== Caenorhabditis elegans Mediator of RNA polymerase II transcription subunit 18 (mdt-18) [Q966M5] ==

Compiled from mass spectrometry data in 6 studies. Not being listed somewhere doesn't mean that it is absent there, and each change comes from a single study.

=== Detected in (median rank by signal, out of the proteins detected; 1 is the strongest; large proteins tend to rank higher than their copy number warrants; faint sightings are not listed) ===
whole organism | #2800 of 5300 (1 study)
whole body | #3600 of 5700 (2 studies, 3000 to 4300)
young adult | #3700 of 5400 (1 study)
L4 larva | #4100 of 6000 (1 study)
whole animal | #4200 of 6000 (1 study)